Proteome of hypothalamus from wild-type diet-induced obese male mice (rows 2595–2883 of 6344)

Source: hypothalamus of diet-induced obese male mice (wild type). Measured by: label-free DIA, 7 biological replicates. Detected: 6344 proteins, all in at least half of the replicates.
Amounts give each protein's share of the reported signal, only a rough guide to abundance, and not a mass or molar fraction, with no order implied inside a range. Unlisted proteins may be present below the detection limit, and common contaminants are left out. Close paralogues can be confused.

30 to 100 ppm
Ester hydrolase C11orf54 homolog (4931406C07Rik)
Mth938 domain-containing protein (Aamdc)
ATP-dependent translocase ABCB1 (Abcb1b)
sn-1-specific diacylglycerol lipase ABHD11 (Abhd11)
(Lyso)-N-acylphosphatidylethanolamine lipase (Abhd4)
Golgi resident protein GCP60 (Acbd3)
Long-chain-fatty-acid--CoA ligase 1 (Acsl1)
Adenylate cyclase type 6 (Adcy6)
Adhesion G-protein coupled receptor G1 (Adgrg1)
A-kinase anchor protein 7 isoform gamma (Akap7)
RAC-gamma serine/threonine-protein kinase (Akt3)
Aldehyde dehydrogenase family 3 member B1 (Aldh3b1)
GDP-Man:Man(3)GlcNAc(2)-PP-Dol alpha-1,2-mannosyltransferase (Alg11)
Amyloid beta precursor protein binding family B member 1 (Apbb1)
Arfaptin-1 (Arfip1)
Rho GTPase-activating protein 35 (Arhgap35)
Rho GTPase-activating protein 44 (Arhgap44)
Isoform of Q68FM7, Rho guanine nucleotide exchange factor (GEF) 11 (Arhgef11)
Beta-arrestin-1 (Arrb1)
Splicing regulator ARVCF (Arvcf)
Ankyrin repeat and SOCS box protein 6 (Asb6)
BLOC-1-related complex subunit 5 (Borcs5)
Serine/threonine-protein kinase BRSK1 (Brsk1)
BSD domain-containing protein 1 (Bsdc1)
Complement C1q tumor necrosis factor-related protein 4 (C1qtnf4)
Isoform of Q8R3Z5, Calcium channel voltage-dependent subunit beta 1 (Cacnb1)
Calcium/calmodulin-dependent protein kinase kinase 2 (Camkk2)
Caprin-1 (Caprin1)
Isoform of Q3V3V9, Capping protein, Arp2/3 and myosin-I linker protein 2 (Carmil2)
Cell division cycle 5-like protein (Cdc5l)
CUGBP Elav-like family member 6 (Celf6)
Calcium homeostasis endoplasmic reticulum protein (Cherp)
Secretogranin-1 (Chgb)
N-chimaerin (Chn1)
Probable cytosolic iron-sulfur protein assembly protein CIAO1 (Ciao1)
Claudin domain-containing protein 1 (Cldnd1)
Coatomer subunit zeta-1 (Copz1)
Ubiquinone biosynthesis monooxygenase COQ6, mitochondrial (Coq6)
Copine-2 (Cpne2)
Copine-7 (Cpne7)
Carnitine O-palmitoyltransferase 1, liver isoform (Cpt1a)
CREB-regulated transcription coactivator 1 (Crtc1)
Casein kinase I isoform alpha (Csnk1a1)
Protein CutA (Cuta)
Lanosterol 14-alpha demethylase (Cyp51a1)
CXXC motif containing zinc binding protein (Czib)
DAZ-associated protein 1 (Dazap1)
ATP-dependent RNA helicase DDX25 (Ddx25)
ATP-dependent RNA helicase DDX3Y (Ddx3y)
Diacylglycerol kinase gamma (Dgkg)
7-dehydrocholesterol reductase (Dhcr7)
ATP-dependent RNA helicase DHX15 (Dhx15)
DnaJ homolog subfamily C member 3 (Dnajc3)
Dedicator of cytokinesis protein 3 (Dock3)
Developmentally-regulated GTP-binding protein 2 (Drg2)
Dystrobrevin alpha (Dtna)
Nondiscriminating glutamyl-tRNA synthetase EARS2, mitochondrial (Ears2)
Protein EFR3 homolog B (Efr3b)
Eukaryotic initiation factor 4A-III (Eif4a3)
Eukaryotic translation initiation factor 5B (Eif5b)
ELAV-like protein 3 (Elavl3)
ER membrane protein complex subunit 2 (Emc2)
Echinoderm microtubule-associated protein-like 1 (Eml1)
Endonuclease G, mitochondrial (Endog)
Epidermal growth factor receptor substrate 15 (Eps15)
ELKS/Rab6-interacting/CAST family member 1 (Erc1)
Endoplasmic reticulum-Golgi intermediate compartment protein 3 (Ergic3)
Exocyst complex component 5 (Exoc5)
Oxaloacetate tautomerase FAHD1, mitochondrial (Fahd1)
F-box only protein 22 (Fbxo22)
Formin-2 (Fmn2)
Fibronectin (Fn1)
Frataxin, mitochondrial (Fxn)
RNA-binding protein FXR1 (Fxr1)
GA-binding protein alpha chain (Gabpa)
Glutamate--cysteine ligase regulatory subunit (Gclm)
Gem-associated protein 5 (Gemin5)
Golgi to ER traffic protein 4 homolog (Get4)
GDP-L-fucose synthase (Gfus)
GRB10-interacting GYF protein 1 (Gigyf1)
Glycosyltransferase 1 domain-containing protein 1 (Glt1d1)
Guanine nucleotide-binding protein G(I)/G(S)/G(O) subunit gamma-13 (Gng13)
Alanine aminotransferase 1 (Gpt)
Glutamate receptor ionotropic, NMDA 1 (Grin1)
Glutamate receptor ionotropic, NMDA 2A (Grin2a)
Glutathione S-transferase kappa 1 (Gstk1)
PTB domain-containing engulfment adapter protein 1 (Gulp1)
Glycogen [starch] synthase, muscle (Gys1)
H-2 class I histocompatibility antigen, Q10 alpha chain (H2-Q10)
Histidine--tRNA ligase, mitochondrial (Hars2)
Holocytochrome c-type synthase (Hccs)
Hepatoma-derived growth factor (Hdgf)
HEAT repeat-containing protein 5B (Heatr5b)
E3 ubiquitin-protein ligase HECW1 (Hecw1)
Huntingtin-interacting protein 1-related protein (Hip1r)
Biotin--protein ligase (Hlcs)
Heterogeneous nuclear ribonucleoprotein F (Hnrnpf)
Heat shock 70 kDa protein 12B (Hspa12b)
Serine protease HTRA2, mitochondrial (Htra2)
Intraflagellar transport protein 22 homolog (Ift22)
Integrin-linked kinase-associated serine/threonine phosphatase 2C (Ilkap)
Isoform of Q9EPW0, Phosphatidylinositol-3,4-bisphosphate 4-phosphatase (Inpp4a)
Inositol polyphosphate-5-phosphatase A (Inpp5a)
Iron-sulfur cluster assembly 2 homolog, mitochondrial (Isca2)
IST1 homolog (Ist1)
Inter-alpha-trypsin inhibitor heavy chain H2 (Itih2)
Intersectin-2 (Itsn2)
Kalirin (Kalrn)
Potassium voltage-gated channel subfamily KQT member 2 (Kcnq2)
Lysine-specific histone demethylase 1A (Kdm1a)
UPF0606 protein KIAA1549 (Kiaa1549)
KIF-binding protein (Kifbp)
Importin subunit alpha-4 (Kpna3)
Leucine-rich repeat LGI family member 2 (Lgi2)
Legumain (Lgmn)
VIP36-like protein (Lman2l)
Leucine-rich repeat-containing protein 40 (Lrrc40)
Leucine-rich repeat-containing protein 4B (Lrrc4b)
Leucine-rich repeat transmembrane neuronal protein 2 (Lrrtm2)
Putative RNA-binding protein Luc7-like 1 (Luc7l)
Leucine zipper protein 1 (Luzp1)
LYR motif-containing protein 4 (Lyrm4)
ADP-ribose glycohydrolase MACROD1 (Macrod1)
Membrane-associated guanylate kinase, WW and PDZ domain-containing protein 2 (Magi2)
Mesencephalic astrocyte-derived neurotrophic factor (Manf)
Dual specificity mitogen-activated protein kinase kinase 7 (Map2k7)
Serine/threonine-protein kinase MARK1 (Mark1)
Nucleotidyltransferase MB21D2 (Mb21d2)
Muscleblind-like protein 1 (Mbnl1)
Membrane-bound glycerophospholipid O-acyltransferase 2 (Mboat2)
Cell surface glycoprotein MUC18 (Mcam)
Malonyl-CoA-acyl carrier protein transacylase, mitochondrial (Mcat)
Calcium uptake protein 3, mitochondrial (Micu3)
Migration and invasion enhancer 1 (Mien1)
Protein MIX23 (Mix23)
Membrane protein MLC1 (Mlc1)
Myeloid leukemia factor 2 (Mlf2)
Isoform of O88910, MAGUK p55 subfamily member 3 (Mpp3)
Mitochondrial inner membrane protein Mpv17 (Mpv17)
Small ribosomal subunit protein mS27 (Mrps27)
Large ribosomal subunit protein mL65 (Mrps30)
Small ribosomal subunit protein mS34 (Mrps34)
Mitochondrial amidoxime reducing component 2 (Mtarc2)
NADH-ubiquinone oxidoreductase chain 4 (Mtnd4)
Matrix-remodeling-associated protein 7 (Mxra7)
Alpha-N-acetylgalactosaminidase (Naga)
Isoform of P28656, Nucleosome assembly protein 1-like 1 (Nap1l1)
Nucleosome assembly protein 1-like 5 (Nap1l5)
N-acyl-phosphatidylethanolamine-hydrolyzing phospholipase D (Napepld)
Neurobeachin (Nbea)
Neutral cholesterol ester hydrolase 1 (Nceh1)
Nuclear distribution protein nudE-like 1 (Ndel1)
NADH dehydrogenase [ubiquinone] 1 alpha subcomplex assembly factor 2 (Ndufaf2)
NADH dehydrogenase [ubiquinone] 1 alpha subcomplex assembly factor 3 (Ndufaf3)
SH3 domain-containing protein (Neb)
Adaptin ear-binding coat-associated protein 2 (Necap2)
Neudesin (Nenf)
Ephexin-1 (Ngef)
Neuroligin-2 (Nlgn2)
Glycylpeptide N-tetradecanoyltransferase 2 (Nmt2)
N-acetylneuraminate lyase (Npl)
Pro-neuropeptide Y (Npy)
Nuclear receptor-binding protein 2 (Nrbp2)
Nuclear receptor-interacting protein 2 (Nrip2)
Neuropilin-1 (Nrp1)
Sterol-4-alpha-carboxylate 3-dehydrogenase, decarboxylating (Nsdhl)
Netrin-G1 (Ntng1)
Isoform of Q6VNS1, Tyrosine-protein kinase receptor (Ntrk3)
Nuclear pore glycoprotein p62 (Nup62)
Oxysterol-binding protein-related protein 2 (Osbpl2)
Protein OSCP1 (Oscp1)
Isoform of Q8VE62, MIF4G domain-containing protein (Paip1)
Protein PALS1 (Pals1)
Peptidyl-glycine alpha-amidating monooxygenase (Pam)
Isoform of Q8CFX3, Protocadherin 1 (Pcdh1)
Programmed cell death protein 4 (Pdcd4)
3',5'-cyclic-AMP phosphodiesterase 4A (Pde4a)
[Pyruvate dehydrogenase (acetyl-transferring)] kinase isozyme 3, mitochondrial (Pdk3)
Pyruvate dehydrogenase phosphatase regulatory subunit, mitochondrial (Pdpr)
Phosphoacetylglucosamine mutase (Pgm3)
Phosphorylase b kinase regulatory subunit alpha, skeletal muscle isoform (Phka1)
Phosphatidylinositol 4,5-bisphosphate 3-kinase catalytic subunit alpha isoform (Pik3ca)
Phosphoinositide 3-kinase regulatory subunit 4 (Pik3r4)
Presequence protease, mitochondrial (Pitrm1)
Serine/threonine-protein kinase N1 (Pkn1)
Phospholipid phosphatase-related protein type 3 (Plppr3)
Pleiotropic regulator 1 (Plrg1)
Isoform of B8QI36, Protein tyrosine phosphatase, receptor type, f polypeptide (PTPRF),-interacting protein (liprin), alpha 4 (Ppfia4)
Serine/threonine-protein phosphatase 1 regulatory subunit 10 (Ppp1r10)
Apoptosis-stimulating of p53 protein 1 (Ppp1r13b)
Serine/threonine-protein phosphatase 2A 56 kDa regulatory subunit alpha isoform (Ppp2r5a)
Serine/threonine-protein phosphatase 6 catalytic subunit (Ppp6c)
Serine/threonine-protein phosphatase 6 regulatory subunit 3 (Ppp6r3)
Guanine nucleotide-exchange factor SEC12 (Preb)
Protein arginine N-methyltransferase 5 (Prmt5)
Protein arginine N-methyltransferase 7 (Prmt7)
U4/U6 small nuclear ribonucleoprotein Prp4 (Prpf4)
DUF4596 domain-containing protein (Prr36)
Proteasome inhibitor PI31 subunit (Psmf1)
Receptor-type tyrosine-protein phosphatase N2 (Ptprn2)
Pumilio homolog 1 (Pum1)
Rab11 family-interacting protein 2 (Rab11fip2)
Ras-related protein Rab-8A (Rab8a)
Rab9 effector protein with kelch motifs (Rabepk)
Rab-like protein 6 (Rabl6)
Rap1 GTPase-activating protein 2 (Rap1gap2)
Ras-related protein Rap-2a (Rap2a)
Rap guanine nucleotide exchange factor 4 (Rapgef4)
Ras GTPase-activating protein 3 (Rasa3)
Receptor expression-enhancing protein 3 (Reep3)
Reticulophagy regulator 2 (Retreg2)
Reticulophagy regulator 3 (Retreg3)
Chaperone Ric-8A (Ric8a)
Isoform of Q80U40, RIMS-binding protein 2 (Rimbp2)
Regulating synaptic membrane exocytosis protein 1 (Rims1)
Isoform of Q9EQZ7, Regulating synaptic membrane exocytosis 2 (Rims2)
RNA-binding protein with serine-rich domain 1 (Rnps1)
Isoform of Q99PL5, Rib_recp_KP_reg domain-containing protein (Rrbp1)
RWD domain-containing protein 2A (Rwdd2a)
Ribosome maturation protein SBDS (Sbds)
Protein transport protein Sec61 subunit beta (Sec61b)
Thioredoxin reductase-like selenoprotein T (Selenot)
Serpin H1 (Serpinh1)
Seizure 6-like protein (Sez6l)
SH2B adapter protein 1 (Sh2b1)
Protein shisa-6 (Shisa6)
NAD-dependent protein deacylase sirtuin-5, mitochondrial (Sirt5)
Sickle tail protein (Skt)
Solute carrier family 23 member 2 (Slc23a2)
Long-chain fatty acid transport protein 1 (Slc27a1)
Sodium-driven chloride bicarbonate exchanger (Slc4a10)
SRA stem-loop-interacting RNA-binding protein, mitochondrial (Slirp)
SWI/SNF-related matrix-associated actin-dependent regulator of chromatin subfamily A member 5 (Smarca5)
Sphingomyelin phosphodiesterase (Smpd1)
Syntaphilin (Snph)
Isoform of Q91ZR2, Sorting nexin (Snx18)
Sorting nexin-6 (Snx6)
Sorting nexin-9 (Snx9)
Cytospin-B (Specc1)
SPRY domain-containing protein 7 (Spryd7)
Serine/arginine-rich splicing factor 4 (Srsf4)
Signal transducer and activator of transcription 1 (Stat1)
Signal transducer and activator of transcription 5B (Stat5b)
Syntaxin-12 (Stx12)
Sulfite oxidase, mitochondrial (Suox)
Transcription elongation factor SPT5 (Supt5h)
Synaptotagmin-11 (Syt11)
Transmembrane anterior posterior transformation protein 1 (Tapt1)
Ribosome quality control complex subunit TCF25 (Tcf25)
Transcription factor A, mitochondrial (Tfam)
Tyrosine 3-monooxygenase (Th)
Mitochondrial import inner membrane translocase subunit TIM50 (Timm50)
Mitochondrial import inner membrane translocase subunit Tim8 B (Timm8b)
Transmembrane and coiled-coil domain protein 3 (Tmcc3)
Transmembrane protein 126A (Tmem126a)
Transmembrane protein 201 (Tmem201)
Transmembrane protein 254 (Tmem254)
Transportin-2 (Tnpo2)
Transportin-3 (Tnpo3)
Trafficking protein particle complex subunit 10 (Trappc10)
Trafficking protein particle complex subunit 2 (Trappc2)
Trafficking protein particle complex subunit 4 (Trappc4)
Tumor protein p53-inducible protein 11 (Trp53i11)
Transient receptor potential cation channel subfamily M member 3 (Trpm3)
Tetratricopeptide repeat protein 39C (Ttc39c)
Gamma-tubulin complex component 3 (Tubgcp3)
Tumor suppressor candidate 2 (Tusc2)
Splicing factor U2AF 35 kDa subunit (U2af1)
UDP-N-acetylhexosamine pyrophosphorylase-like protein 1 (Uap1l1)
Ubiquitin-associated domain-containing protein 1 (Ubac1)
Ubiquitin-like protein 3 (Ubl3)
E3 ubiquitin-protein ligase UBR1 (Ubr1)
Ubiquitin domain-containing protein 2 (Ubtd2)
Uridine-cytidine kinase-like 1 (Uckl1)
Ubiquitin-fold modifier 1 (Ufm1)
Ubiquitin carboxyl-terminal hydrolase 10 (Usp10)
Ubiquitin carboxyl-terminal hydrolase 15 (Usp15)
Ubiquitin carboxyl-terminal hydrolase 24 (Usp24)
Vesicle-associated membrane protein 4 (Vamp4)
Vesicle-associated membrane protein 7 (Vamp7)
Vascular cell adhesion protein 1 (Vcam1)
Intermembrane lipid transfer protein VPS13A (Vps13a)
Vacuolar protein sorting-associated protein 33A (Vps33a)
Syndetin (Vps50)
von Willebrand factor A domain-containing protein 5B1 (Vwa5b1)
WD repeat-containing protein 5 (Wdr5)
WD repeat-containing protein 82 (Wdr82)
Serine/threonine-protein kinase WNK1 (Wnk1)
Isoform of Q5SSH7, Zinc finger ZZ-type and EF-hand domain-containing protein 1 (Zzef1)